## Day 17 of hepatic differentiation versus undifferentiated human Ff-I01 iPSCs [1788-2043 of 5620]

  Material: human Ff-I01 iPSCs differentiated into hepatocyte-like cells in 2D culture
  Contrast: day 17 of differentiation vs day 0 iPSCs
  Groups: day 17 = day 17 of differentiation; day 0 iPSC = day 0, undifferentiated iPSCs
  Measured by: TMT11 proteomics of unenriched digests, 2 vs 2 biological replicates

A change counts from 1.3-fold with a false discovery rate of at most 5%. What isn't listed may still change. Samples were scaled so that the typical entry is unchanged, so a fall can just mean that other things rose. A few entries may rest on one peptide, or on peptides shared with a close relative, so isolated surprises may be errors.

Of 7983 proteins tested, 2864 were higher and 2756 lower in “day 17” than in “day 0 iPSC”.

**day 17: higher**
AGFG2: 6.4×, 2/2 agree; ACSM3: 6.4×, 2/2 agree; PDE3B: 6.4×, 2/2 agree; PCK2: 6.4×, 2/2 agree; DMXL2: 6.4×, 2/2 agree; PEX6: 6.4×, 2/2 agree; SERPING1: 6.4×, 2/2 agree; ALG1: 6.4×, 2/2 agree; SELK: 6.4×, 2/2 agree; MMUT: 6.4×, 2/2 agree; PEX13: 6.3×, 2/2 agree; COMTD1: 6.3×, 2/2 agree; RAB3D: 6.3×, 2/2 agree; CDC42EP2: 6.3×, 2/2 agree.
AKR1C1: 6.3×, 2/2 agree; SLC30A5: 6.3×, 2/2 agree; ATP2B1: 6.3×, 2/2 agree; MAN2A1: 6.3×, 2/2 agree; SLC27A3: 6.3×, 2/2 agree; WFS1: 6.3×, 2/2 agree; PLBD1: 6.3×, 2/2 agree; C6orf89: 6.3×, 2/2 agree; PLOD3: 6.3×, 2/2 agree; LZTS3: 6.2×, 2/2 agree; GLIPR2: 6.2×, 2/2 agree; NEO1: 6.2×, 2/2 agree; GCNT1: 6.2×, 2/2 agree; BET1: 6.2×, 2/2 agree.
TBC1D12: 6.2×, 2/2 agree; SUN2: 6.2×, 2/2 agree; NDST2: 6.2×, 2/2 agree; SLC30A6: 6.2×, 2/2 agree; STX7: 6.2×, 2/2 agree; PITRM1: 6.2×, 2/2 agree; TRMU: 6.2×, 2/2 agree; MAN2B1: 6.1×, 2/2 agree; SLC2A8: 6.1×, 2/2 agree; ATP6AP1: 6.1×, 2/2 agree; HOOK3: 6.1×, 2/2 agree; SLC25A24: 6.1×, 2/2 agree; COA6: 6.1×, 2/2 agree; CISD1: 6.1×, 2/2 agree.
TEX2: 6.1×, 2/2 agree; RAB1A: 6.1×, 2/2 agree; PLEKHA6: 6.1×, 2/2 agree; GPRIN2: 6.1×, 2/2 agree; CCNY: 6.1×, 2/2 agree; MYO1C: 6.1×, 2/2 agree; FLNB: 6.1×, 2/2 agree; CPT1A: 6.1×, 2/2 agree; TMED10: 6.1×, 2/2 agree; UBIAD1: 6×, 2/2 agree; PRSS8: 6×, 2/2 agree; PLXNB1: 6×, 2/2 agree; ESYT2: 6×, 2/2 agree; EMILIN2: 6×, 2/2 agree.
GOLGA4: 6×, 2/2 agree; PPP1R9B: 6×, 2/2 agree; CRELD2: 6×, 2/2 agree; ERMP1: 6×, 2/2 agree; FUT8: 6×, 2/2 agree; COL1A1: 6×, 2/2 agree; CMC2: 6×, 2/2 agree; ANXA9: 6×, 2/2 agree; CDIPT: 6×, 2/2 agree; SDR39U1: 6×, 2/2 agree; LYRM1: 6×, 2/2 agree; DAD1: 6×, 2/2 agree; JAG2: 6×, 2/2 agree; IDH2: 5.9×, 2/2 agree.
AADAT: 5.9×, 2/2 agree; NDRG1: 5.9×, 2/2 agree; CNEP1R1: 5.9×, 2/2 agree; DHRS7B: 5.9×, 2/2 agree; SPARC: 5.9×, 2/2 agree; TSPAN14: 5.9×, 2/2 agree; TAF2: 5.9×, 2/2 agree; SRPRA: 5.9×, 2/2 agree; SDHB: 5.9×, 2/2 agree; NF2: 5.9×, 2/2 agree; TMEM59: 5.9×, 2/2 agree; PLCH1: 5.9×, 2/2 agree; POGLUT3: 5.9×, 2/2 agree; UBAC2: 5.9×, 2/2 agree.
SFXN5: 5.9×, 2/2 agree; BMPR2: 5.8×, 2/2 agree; H3BN98 (40S ribosomal protein S15a): 5.8×, 2/2 agree; RARS2: 5.8×, 2/2 agree; IDH3A: 5.8×, 2/2 agree; BMP2: 5.8×, 2/2 agree; PALS1: 5.8×, 2/2 agree; TMC6: 5.8×, 2/2 agree; ABHD11: 5.8×, 2/2 agree; CALD1: 5.8×, 2/2 agree; GALNT2: 5.8×, 2/2 agree; CLCN3: 5.8×, 2/2 agree; NAGA: 5.8×, 2/2 agree; PRKCSH: 5.8×, 2/2 agree.
ACADVL: 5.8×, 2/2 agree; GPR108: 5.8×, 2/2 agree; CLCC1: 5.8×, 2/2 agree; EEA1: 5.8×, 2/2 agree; ERICH5: 5.8×, 2/2 agree; ARV1: 5.8×, 2/2 agree; SAA2: 5.8×, 2/2 agree; MYO1D: 5.8×, 2/2 agree; PTDSS1: 5.8×, 2/2 agree; C11orf54: 5.8×, 2/2 agree; ADHFE1: 5.8×, 2/2 agree; TMEM33: 5.7×, 2/2 agree; SLC25A15: 5.7×, 2/2 agree; ABCC4: 5.7×, 2/2 agree.
TM9SF2: 5.7×, 2/2 agree; MCFD2: 5.7×, 2/2 agree; DOLPP1: 5.7×, 2/2 agree; BORCS8: 5.7×, 2/2 agree; ZBTB7B: 5.7×, 2/2 agree; ANGPT1: 5.7×, 2/2 agree; MOGS: 5.7×, 2/2 agree; PTTG1IP: 5.7×, 2/2 agree; ABHD12: 5.7×, 2/2 agree; TMEM170A: 5.7×, 2/2 agree; PICALM: 5.7×, 2/2 agree; PLD2: 5.7×, 2/2 agree; SLC35B1: 5.6×, 2/2 agree; H6PD: 5.6×, 2/2 agree.
RAB25: 5.6×, 2/2 agree; DGUOK: 5.6×, 2/2 agree.

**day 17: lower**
ORC2: 4.4×, 2/2 agree; BCL10: 4.4×, 2/2 agree; KIF20B: 4.4×, 2/2 agree; DNAJB1: 4.4×, 2/2 agree; DDX19A: 4.4×, 2/2 agree; PRPF39: 4.4×, 2/2 agree; ENO1: 4.4×, 2/2 agree; TRAF2: 4.4×, 2/2 agree; PSMB2: 4.4×, 2/2 agree; ASPSCR1: 4.4×, 2/2 agree; ZMIZ1: 4.4×, 2/2 agree; CIAO2B: 4.4×, 2/2 agree; CZIB: 4.4×, 2/2 agree; LRRC42: 4.4×, 2/2 agree; STIP1: 4.4×, 2/2 agree; COPG2: 4.3×, 2/2 agree; WDR35: 4.3×, 2/2 agree.
MTMR12: 4.3×, 2/2 agree; CCT7: 4.3×, 2/2 agree; KATNIP: 4.3×, 2/2 agree; PBDC1: 4.3×, 2/2 agree; PAFAH1B2: 4.3×, 2/2 agree; IPO5: 4.3×, 2/2 agree; KATNB1: 4.3×, 2/2 agree; RBBP4: 4.3×, 2/2 agree; DNAJB6: 4.3×, 2/2 agree; ZNF696: 4.3×, 2/2 agree; BOD1: 4.3×, 2/2 agree; METTL18: 4.3×, 2/2 agree; UBE2Z: 4.3×, 2/2 agree; ADNP2: 4.3×, 2/2 agree; NFYB: 4.3×, 2/2 agree; N4BP1: 4.3×, 2/2 agree; AAR2: 4.3×, 2/2 agree.
ZFP36L2: 4.3×, 2/2 agree; PPM1A: 4.3×, 2/2 agree; DIMT1: 4.3×, 2/2 agree; ZNF511: 4.3×, 2/2 agree; CLIP2: 4.3×, 2/2 agree; MVB12A: 4.3×, 2/2 agree; DR1: 4.3×, 2/2 agree; MTPN: 4.3×, 2/2 agree; NAP1L4: 4.3×, 2/2 agree; PREX1: 4.3×, 2/2 agree; BUB1B: 4.3×, 2/2 agree; TUBB6: 4.3×, 2/2 agree; GSTCD: 4.3×, 2/2 agree; PCIF1: 4.3×, 2/2 agree; PITPNA: 4.3×, 2/2 agree; COPS4: 4.2×, 2/2 agree; LSM14A: 4.2×, 2/2 agree.
UCHL3: 4.2×, 2/2 agree; PPP2R2D: 4.2×, 2/2 agree; BIRC6: 4.2×, 2/2 agree; PTPN12: 4.2×, 2/2 agree; BPGM: 4.2×, 2/2 agree; ETNK1: 4.2×, 2/2 agree; CCDC88A: 4.2×, 2/2 agree; XRCC4: 4.2×, 2/2 agree; BEND3: 4.2×, 2/2 agree; CIP2A: 4.2×, 2/2 agree; PPP2R5E: 4.2×, 2/2 agree; NTPCR: 4.2×, 2/2 agree; PARN: 4.2×, 2/2 agree; GNE: 4.2×, 2/2 agree; MEX3D: 4.2×, 2/2 agree; SNAP47: 4.2×, 2/2 agree; ARID3B: 4.2×, 2/2 agree.
DDX19B: 4.2×, 2/2 agree; POLR3E: 4.2×, 2/2 agree; NSMCE2: 4.2×, 2/2 agree; DUS3L: 4.2×, 2/2 agree; CRABP2: 4.2×, 2/2 agree; CSRP1: 4.2×, 2/2 agree; UNC119B: 4.2×, 2/2 agree; SLAIN1: 4.2×, 2/2 agree; PFKP: 4.2×, 2/2 agree; CBX5: 4.2×, 2/2 agree; RAD54L2: 4.2×, 2/2 agree; PSME1: 4.2×, 2/2 agree; ENOSF1: 4.2×, 2/2 agree; TCP1: 4.2×, 2/2 agree; MCPH1: 4.2×, 2/2 agree; OTX2: 4.2×, 2/2 agree; EEF1A2: 4.2×, 2/2 agree.
AP3B2: 4.2×, 2/2 agree; RBCK1: 4.2×, 2/2 agree; HIRIP3: 4.2×, 2/2 agree; FHOD1: 4.1×, 2/2 agree; RUVBL2: 4.1×, 2/2 agree; GDI2: 4.1×, 2/2 agree; GMEB2: 4.1×, 2/2 agree; MND1: 4.1×, 2/2 agree; HSD11B2: 4.1×, 2/2 agree; MAPK8: 4.1×, 2/2 agree; DBR1: 4.1×, 2/2 agree; ARL6IP4: 4.1×, 2/2 agree; CHMP2A: 4.1×, 2/2 agree; C2orf76: 4.1×, 2/2 agree; ATF7IP: 4.1×, 2/2 agree; NBEA: 4.1×, 2/2 agree; CRLF3: 4.1×, 2/2 agree.
STYX: 4.1×, 2/2 agree; METTL26: 4.1×, 2/2 agree; TELO2: 4.1×, 2/2 agree; SYNJ2: 4.1×, 2/2 agree; COPS2: 4.1×, 2/2 agree; SRSF5: 4.1×, 2/2 agree; KLHDC3: 4.1×, 2/2 agree; NRP2: 4.1×, 2/2 agree; TRAPPC6A: 4.1×, 2/2 agree; CCDC61: 4.1×, 2/2 agree; RFC2: 4.1×, 2/2 agree; DDX6: 4.1×, 2/2 agree; ZFAND1: 4.1×, 2/2 agree; ATRIP: 4.1×, 2/2 agree; DOHH: 4.1×, 2/2 agree; NLGN4X: 4.1×, 2/2 agree; NAB2: 4.1×, 2/2 agree.
PANK2: 4.1×, 2/2 agree; DDB1: 4.1×, 2/2 agree; TNPO2: 4.1×, 2/2 agree; METTL3: 4.1×, 2/2 agree; SUFU: 4.1×, 2/2 agree; NECAP1: 4.1×, 2/2 agree; PPCDC: 4.1×, 2/2 agree; UBE2M: 4.1×, 2/2 agree; DNAJC17: 4.1×, 2/2 agree.